VIT_01s0010g03600, REF/SRPP-like protein, Vitis vinifera

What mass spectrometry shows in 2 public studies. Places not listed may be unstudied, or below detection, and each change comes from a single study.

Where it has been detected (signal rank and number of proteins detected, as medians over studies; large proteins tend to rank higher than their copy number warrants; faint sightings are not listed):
• young leaf | no. 1500 of 2400 (1 study)
• leaf (Vitis vinifera with Grapevine red blotch virus) | no. 1800 of 3000 (1 study)
• leaf petiole (Vitis vinifera with Grapevine red blotch virus) | no. 2300 of 4000 (1 study)
• leaf | no. 2000 of 2900 (1 study)
• leaf petiole | no. 2600 of 3900 (1 study)

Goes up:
• post-veraison vs pre-veraison, in berry mesocarp of Niagara Rosada grapevine: quantified only in Post-veraison (n=3)
• post-veraison vs veraison, in berry mesocarp of Niagara Rosada grapevine: 3.4x (n=3)